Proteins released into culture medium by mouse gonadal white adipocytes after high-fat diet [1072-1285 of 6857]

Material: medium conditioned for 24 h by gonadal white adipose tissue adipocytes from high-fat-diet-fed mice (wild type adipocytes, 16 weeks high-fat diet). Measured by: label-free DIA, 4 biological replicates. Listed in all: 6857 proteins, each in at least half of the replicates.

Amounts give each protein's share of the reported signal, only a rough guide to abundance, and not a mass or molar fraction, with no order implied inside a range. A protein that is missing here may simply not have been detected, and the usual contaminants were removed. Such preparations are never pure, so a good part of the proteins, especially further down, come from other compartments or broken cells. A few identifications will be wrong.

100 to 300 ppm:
Aars1 (Alanine--tRNA ligase, cytoplasmic); Acat2 (Acetyl-CoA acetyltransferase, cytosolic); Acyp1 (Acylphosphatase-1); Aldh7a1 (Alpha-aminoadipic semialdehyde dehydrogenase); Alyref (THO complex subunit 4); Ap1g1 (AP-1 complex subunit gamma-1); Ap2m1 (AP-2 complex subunit mu); Api5 (Apoptosis inhibitor 5); Atp6v1d (V-type proton ATPase subunit D); Ca4 (Carbonic anhydrase 4); Cct2 (T-complex protein 1 subunit beta); Cct5 (T-complex protein 1 subunit epsilon); Cct6a (T-complex protein 1 subunit zeta); Cd180 (CD180 antigen); Cd300lg (CMRF35-like molecule 9); Cds2 (Phosphatidate cytidylyltransferase 2); Ces2g (Carboxylic ester hydrolase); Cfb (Complement factor B); Chchd6 (MICOS complex subunit Mic25); Clybl (Citramalyl-CoA lyase, mitochondrial); Cmpk2 (UMP-CMP kinase 2, mitochondrial); Col3a1 (Collagen alpha-1(III) chain); Coro7 (Coronin-7); Cox7a2 (Cytochrome c oxidase subunit 7A2, mitochondrial); Cryl1 (Lambda-crystallin homolog); Dad1 (Dolichyl-diphosphooligosaccharide--protein glycosyltransferase subunit DAD1); Dars1 (Aspartate--tRNA ligase, cytoplasmic); Ecm1 (Extracellular matrix protein 1); Eif3m (Eukaryotic translation initiation factor 3 subunit M); Eif4ebp1 (Eukaryotic translation initiation factor 4E-binding protein 1).
Enpep (Glutamyl aminopeptidase); F11r (Junctional adhesion molecule A); Fcgrt (IgG receptor FcRn large subunit p51); Fkbp4 (Peptidyl-prolyl cis-trans isomerase FKBP4); Gclm (Glutamate--cysteine ligase regulatory subunit); Get3 (ATPase GET3); Gga1 (ADP-ribosylation factor-binding protein GGA1); Gsta3 (Glutathione S-transferase A3); Gstk1 (Glutathione S-transferase kappa 1); Hfe (Hereditary hemochromatosis protein homolog); Il4r (Interleukin-4 receptor subunit alpha); Itga6 (Integrin alpha-6); Itpa (Inosine triphosphate pyrophosphatase); Lpcat3 (Lysophospholipid acyltransferase 5); Mesd (LRP chaperone MESD); Mest (Mesoderm-specific transcript protein); Mfge8 (Lactadherin); Mre11 (Double-strand break repair protein MRE11); Mtdh (Protein LYRIC); Nap1l4 (Nucleosome assembly protein 1-like 4); Napa (Alpha-soluble NSF attachment protein); Nit1 (Deaminated glutathione amidase); Nln (Neurolysin, mitochondrial); Pcyox1 (Prenylcysteine oxidase 1); Pdlim5 (PDZ and LIM domain protein 5); Pitpnb (Phosphatidylinositol transfer protein beta isoform); Pla2g7 (Platelet-activating factor acetylhydrolase); Plaa (Phospholipase A-2-activating protein); Pld3 (5'-3' exonuclease PLD3); Plekho2 (Pleckstrin homology domain-containing family O member 2).
Plin2 (Perilipin-2); Psmd1 (26S proteasome non-ATPase regulatory subunit 1); Psmd13 (26S proteasome non-ATPase regulatory subunit 13); Psmd5 (26S proteasome non-ATPase regulatory subunit 5); Psmd9 (26S proteasome non-ATPase regulatory subunit 9); Puf60 (Poly(U)-binding-splicing factor PUF60); Pygb (Glycogen phosphorylase, brain form); Ralb (Ras-related protein Ral-B); Ranbp1 (Ran-specific GTPase-activating protein); Rasa1 (Ras GTPase-activating protein 1); Rpe (Ribulose-phosphate 3-epimerase); Rpl3 (Large ribosomal subunit protein uL3); Rpl30 (Large ribosomal subunit protein eL30); Rpl32 (Large ribosomal subunit protein eL32); Rps15 (Small ribosomal subunit protein uS19); Rps28 (Small ribosomal subunit protein eS28); S100a1 (Protein S100-A1); Septin9 (Septin-9); Serping1 (Plasma protease C1 inhibitor); Sf3b3 (Splicing factor 3B subunit 3); Sgcd (Delta-sarcoglycan); Slc4a1 (Band 3 anion transport protein); Snrpb2 (U2 small nuclear ribonucleoprotein B''); Snrpf (Small nuclear ribonucleoprotein F); Ssr1 (Translocon-associated protein subunit alpha); Syne3 (Nesprin-3); Thy1 (Thy-1 membrane glycoprotein); Tpp1 (Tripeptidyl-peptidase 1); Trarg1 (Trafficking regulator of GLUT4 1); Triap1 (TP53-regulated inhibitor of apoptosis 1).
Txndc5 (Thioredoxin domain-containing protein 5); Ube2m (NEDD8-conjugating enzyme Ubc12); Vamp3 (Vesicle-associated membrane protein 3); Wasf2 (Actin-binding protein WASF2).

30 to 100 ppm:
Acp2 (Lysosomal acid phosphatase); Ada (Adenosine deaminase); Adgre5 (Adhesion G protein-coupled receptor E5); Adh5 (Alcohol dehydrogenase class-3); Adpgk (ADP-dependent glucokinase); Adsl (Adenylosuccinate lyase); Akap12 (A-kinase anchor protein 12); Apbb1ip (Amyloid beta A4 precursor protein-binding family B member 1-interacting protein).
Aph1a (Gamma-secretase subunit APH-1A); Bltp2 (Bridge-like lipid transfer protein family member 2); Brk1 (Protein BRICK1); C1qb (Complement C1q subcomponent subunit B); Cacybp (Calcyclin-binding protein); Cbx3 (Chromobox protein homolog 3); Cd9 (CD9 antigen); Cert1 (Ceramide transfer protein).
Cfd (Complement factor D); Cfh (Complement factor H); Chd4 (Chromodomain-helicase-DNA-binding protein 4); Cnn2 (Calponin-2); Cox17 (Cytochrome c oxidase copper chaperone); Crip2 (Cysteine-rich protein 2); Csad (Cysteine sulfinic acid decarboxylase); Ctnna1 (Catenin alpha-1).
Dbnl (Drebrin-like protein); Dctn6 (Dynactin subunit 6); Dhrs7 (Dehydrogenase/reductase SDR family member 7); Dnm2 (Dynamin-2); Dock2 (Dedicator of cytokinesis protein 2); Dpp7 (Dipeptidyl peptidase 2); Eif3c (Eukaryotic translation initiation factor 3 subunit C); Eif3e (Eukaryotic translation initiation factor 3 subunit E).
Eif3l (Eukaryotic translation initiation factor 3 subunit L); Eif6 (Eukaryotic translation initiation factor 6); Enoph1 (Enolase-phosphatase E1); Entpd1 (Ectonucleoside triphosphate diphosphohydrolase 1); Eps15l1 (Epidermal growth factor receptor substrate 15-like 1); Ergic1 (Endoplasmic reticulum-Golgi intermediate compartment protein 1); Erlin2 (Erlin-2); Ermp1 (Endoplasmic reticulum metallopeptidase 1).
Fdps (Farnesyl pyrophosphate synthase); G3bp1 (Ras GTPase-activating protein-binding protein 1); Galm (Galactose mutarotase); Gcn1 (Stalled ribosome sensor GCN1); Gdf15 (Growth/differentiation factor 15); Gla (Alpha-galactosidase A); Gpc1 (Glypican-1); Gps1 (COP9 signalosome complex subunit 1).
Gyg1 (Glycogenin-1); Hmbs (Porphobilinogen deaminase); Hmgcs1 (Hydroxymethylglutaryl-CoA synthase, cytoplasmic); Hnrnpr (Heterogeneous nuclear ribonucleoprotein Q); Hook3 (Protein Hook homolog 3); Hsf1 (Heat shock factor protein 1); Hspb1 (Heat shock protein beta-1); Idh3g (Isocitrate dehydrogenase [NAD] subunit gamma 1, mitochondrial).
Igf2r (Cation-independent mannose-6-phosphate receptor); Itih5 (Inter-alpha-trypsin inhibitor heavy chain H5); Itsn1 (Intersectin-1); Kif5b (Kinesin-1 heavy chain); Lactb2 (Endoribonuclease LACTB2); Lman1 (Protein ERGIC-53); Lmnb2 (Lamin-B2); Ltbp2 (Latent-transforming growth factor beta-binding protein 2).
Lvrn (Aminopeptidase); Lypla1 (Acyl-protein thioesterase 1); Map1lc3b (Microtubule-associated protein 1 light chain 3 beta); Me2 (NAD-dependent malic enzyme, mitochondrial); Mmp3 (Stromelysin-1); Mmut (Methylmalonyl-CoA mutase, mitochondrial); Mrc2 (C-type mannose receptor 2); Mtatp8 (ATP synthase F(0) complex subunit 8).
Mug1 (Murinoglobulin-1); Ndufs3 (NADH dehydrogenase [ubiquinone] iron-sulfur protein 3, mitochondrial); Ndufv2 (NADH dehydrogenase [ubiquinone] flavoprotein 2, mitochondrial); Npepps (Puromycin-sensitive aminopeptidase); Pdcd10 (Programmed cell death protein 10); Plcd1 (1-phosphatidylinositol 4,5-bisphosphate phosphodiesterase delta-1); Plp2 (Proteolipid protein 2); Ppp1r7 (Protein phosphatase 1 regulatory subunit 7).
Ppp3r1 (Calcineurin subunit B type 1); Ppt1 (Palmitoyl-protein thioesterase 1); Prkar1a (cAMP-dependent protein kinase type I-alpha regulatory subunit); Prnp (Major prion protein); Prrc1 (Protein PRRC1); Prxl2b (Prostamide/prostaglandin F synthase); Psmb9 (Proteasome subunit beta type-9); Psmd10 (26S proteasome non-ATPase regulatory subunit 10).
Psme3 (Proteasome activator complex subunit 3); QNG1 (Queuosine 5'-phosphate N-glycosylase/hydrolase); Rdx (Radixin); Rpl11 (Large ribosomal subunit protein uL5); Rpl13a (Large ribosomal subunit protein uL13); Rpl28 (Large ribosomal subunit protein eL28); Rpl8 (Large ribosomal subunit protein uL2); Rps11 (Small ribosomal subunit protein uS17).
Rtn2 (Reticulon-2); RTRAF (RNA transcription, translation and transport factor protein); Sar1a (Small COPII coat GTPase SAR1A); Scarb2 (Lysosome membrane protein 2); Serpinb1a (Leukocyte elastase inhibitor A); Sfpq (Splicing factor, proline- and glutamine-rich); Sharpin (Sharpin); Siglec1 (Sialoadhesin).
Slc25a10 (Mitochondrial dicarboxylate carrier); Snu13 (NHP2-like protein 1); Snx12 (Sorting nexin-12); Snx3 (Sorting nexin-3); Srsf1 (Serine/arginine-rich splicing factor 1); Stx7 (Syntaxin-7); Suclg1 (Succinate--CoA ligase [ADP/GDP-forming] subunit alpha, mitochondrial); Surf4 (Surfeit locus protein 4).
Timm10 (Mitochondrial import inner membrane translocase subunit Tim10); Tm9sf3 (Transmembrane 9 superfamily member 3); Tsnax (Translin-associated protein X); Ubqln2 (Ubiquilin-2); Vps26b (Vacuolar protein sorting-associated protein 26B); Wars1 (Tryptophan--tRNA ligase, cytoplasmic); Yars1 (Tyrosine--tRNA ligase, cytoplasmic); Ybx3 (Y-box-binding protein 3).